## PACS1, Phosphofurin acidic cluster sorting protein 1 in Macaca fascicularis

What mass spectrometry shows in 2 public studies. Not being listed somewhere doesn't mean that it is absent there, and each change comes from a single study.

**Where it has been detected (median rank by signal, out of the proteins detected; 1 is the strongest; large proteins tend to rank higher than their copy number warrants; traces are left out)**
• cerebral cortex | no. 880 of 5300 (1 study)
• spinal cord | no. 1900 of 5200 (1 study)

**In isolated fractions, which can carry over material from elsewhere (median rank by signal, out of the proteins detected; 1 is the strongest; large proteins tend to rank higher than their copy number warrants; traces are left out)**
• cerebral cortex, synaptosomes | no. 900 of 7900 (1 study)